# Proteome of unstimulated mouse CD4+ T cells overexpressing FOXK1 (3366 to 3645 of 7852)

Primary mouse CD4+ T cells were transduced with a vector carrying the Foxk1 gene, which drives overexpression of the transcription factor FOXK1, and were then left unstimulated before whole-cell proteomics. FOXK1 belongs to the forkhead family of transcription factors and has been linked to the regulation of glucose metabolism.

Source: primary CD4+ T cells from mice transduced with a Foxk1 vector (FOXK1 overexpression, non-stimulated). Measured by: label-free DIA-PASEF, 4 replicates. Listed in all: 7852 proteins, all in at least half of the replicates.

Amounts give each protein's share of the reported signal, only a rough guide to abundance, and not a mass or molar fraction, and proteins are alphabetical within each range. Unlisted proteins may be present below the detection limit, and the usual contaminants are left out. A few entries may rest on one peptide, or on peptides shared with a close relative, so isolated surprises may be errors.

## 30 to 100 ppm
* 2310022A10Rik
* Abr
* Abt1
* Acap2
* Acta2
* Adam10
* Ado
* Afg2a
* Afg3l1
* Agap3
* Agpat1
* Akap13
* Aldh3a2
* Anapc4
* Arb2a
* Arhgap18
* Arl6ip6
* Armc8
* Asap1
* Atad5
* Atl2
* Atp11b
* Atp6v0c
* Atpaf2
* Aurka
* Baz1a
* Baz2a
* Bid
* Bud13
* Ccnt1
* Cd200
* Cdc34
* Cdca2
* Cdca5
* Cdkl4
* Cenpe
* Cenpo
* Cep97
* Cert1
* Cib1
* Clasp1
* Clpx
* Cnn3
* Cnot10
* Cnot11
* Cnpy3
* Cntrl
* Coa6
* Coa7
* Cog5
* Colgalt1
* Commd1
* Coq6
* Cpped1
* Ctdp1
* Ctu2
* Cyba
* Czib
* Ddx10
* Ddx41
* Ddx49
* Ddx54
* Dhodh
* Dhx37
* Dlg1
* Dmac1
* Dnaaf10
* Dpcd
* Dph7
* Dtx3l
* Dus3l
* E2f4
* Eea1
* Eeig1
* Ehmt1
* Ehmt2
* Eif4e2
* Elmo2
* Elovl1
* Elovl5
* Elp5
* Emc6
* Ethe1
* Fam114a2
* Fam133b
* Fam177a1
* Farp1
* Fastkd2
* Fcho1
* Fhod1
* Flnb
* Ggh
* Gipc1
* Gk
* Glmp
* Gmeb2
* Gnl2
* Golga7
* Golgb1
* Gosr1
* Gps2
* Grap
* Gtf3c2
* Gtse1
* Hacd2
* Herc4
* Hgh1
* Hmg20a
* Iah1
* Iap
* Ints7
* Irf2
* Irf2bp1
* Irf3
* Isoc2a
* Kdm3a
* Kdm6a
* Khdc4
* Kifc5b
* Kin
* Lamtor1
* Lamtor2
* Ldlrap1
* Leng8
* Limd1
* Lin7c
* Llph
* Lrch1
* Lyz1
* Mbnl3
* Mcat
* Med12
* Mlh1
* Mnat1
* Mob2
* Morc3
* Mrpl11
* Mrpl20
* Mrpl4
* Mrpl45
* Mrps21
* Msra
* Msto1
* Mtmr3
* Mtmr9
* Mtnd4
* Myo9b
* Nacc1
* Nanp
* Nbn
* Ndrg2
* Ndufaf1
* Ndufb1
* Ndufb8
* Nedd1
* Nhlrc2
* Nln
* Nmd3
* Noc3l
* Nr3c1
* Nsmce1
* Nt5c3a
* Nudt4
* Odr4
* Orc1
* Orc3
* Orc5
* Osbpl8
* Papss1
* Paxbp1
* Pcf11
* Pcyt1a
* Pdcl
* Pgk2
* Pgm3
* Phf23
* Pi4kb
* Pinx1
* Plac8
* Plcl2
* Plgrkt
* Plscr1
* Pnpo
* Polb
* Polr1b
* Polr2k
* Ppp4r3b
* Prcp
* Prex1
* Prune1
* Psd4
* Psme4
* Ptprj
* Pvr
* Pxn
* Rasa1
* Rbck1
* Rbm33
* Rcn1
* Rgs14
* Rpap3
* Rrm2b
* Rsf1
* Rsl24d1
* Rtf2
* S100a11
* Samsn1
* Sbf1
* Sccpdh
* Sco2
* Scpep1
* Sel1l
* Sfr1
* Sh3glb2
* Sil1
* Sirt7
* Slamf1
* Slu7
* Smad2
* Smarcd1
* Smg8
* Snip1
* Sp140
* Sp2
* Sp3
* Sptlc2
* Srcap
* Stap1
* Strbp
* Stx12
* Stx5
* Stx6
* Surf2
* Sypl
* Taf6l
* Tars3
* Tbx21
* Tcp11l2
* Terf2ip
* Tfb1m
* Tigar
* Tkfc
* Tle5
* Tmbim6
* Tmem106b
* Tmem11
* Tmem161a
* Tmem209
* Tmx4
* Traf3ip3
* Trappc2l
* Trbv1
* Trmt10c
* Trmt1l
* Ttr
* Tubgcp2
* Ube2r2
* Ublcp1
* Ubqln4
* Ubr2
* Upf2
* Usp47
* Uvrag
* Vcpip1
* Vps16
* Vps33a
* Vsir
* Vti1a
* Wdr48
* Wdr74
* Wdr89
* Wwp2
* Xpo4
* Ylpm1
* Ythdf1
* Zc3h13
* Zcchc10
* Zmym4
* Znf330
* Znf771